## DNM2 dynamin GTPase in Equus caballus

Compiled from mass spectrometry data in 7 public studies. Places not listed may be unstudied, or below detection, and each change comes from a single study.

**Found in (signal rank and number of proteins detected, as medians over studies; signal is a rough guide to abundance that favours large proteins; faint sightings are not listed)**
myofibroblasts; #490 of 3200 (1 study)
deep digital flexor tendon; #580 of 3900 (1 study)
right atrium; #660 of 4800 (1 study)
common digital extensor tendon; #600 of 3800 (1 study)
superficial digital flexor tendon; #770 of 4600 (1 study)
articular cartilage; #650 of 3000 (1 study)
right ventricle; #810 of 4600 (1 study)
left ventricle; #870 of 4500 (1 study)
synovial fluid; #340 of 670 (1 study)
left atrium; #1200 of 3500 (2 studies, 750 to 1700)
endometrium; #940 of 2000 (1 study)